Title: SM 34:4;O2

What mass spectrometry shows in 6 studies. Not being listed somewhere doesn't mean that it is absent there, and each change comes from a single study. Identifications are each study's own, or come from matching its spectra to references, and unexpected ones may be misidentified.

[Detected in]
superior frontal grey matter (Homo sapiens) [1 study]
superior frontal white matter (Homo sapiens) [1 study]
superior parietal grey matter (Homo sapiens) [1 study]
superior parietal white matter (Homo sapiens) [1 study]
MIA PaCa-2 cells (Homo sapiens) [1 study]
white adipose tissue (Homo sapiens) [1 study]
blood plasma (Mus musculus) [1 study]
mPDAC1 cells (Mus musculus) [1 study]
pancreatic cancer cells (Mus musculus) [1 study]
bone marrow-derived macrophages (Mus musculus) [1 study]

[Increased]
blood plasma of Ldlr-/- mice fed a high-fat diet; trans fat high-fat diet vs cis fat high-fat diet: 6.3x (n=10)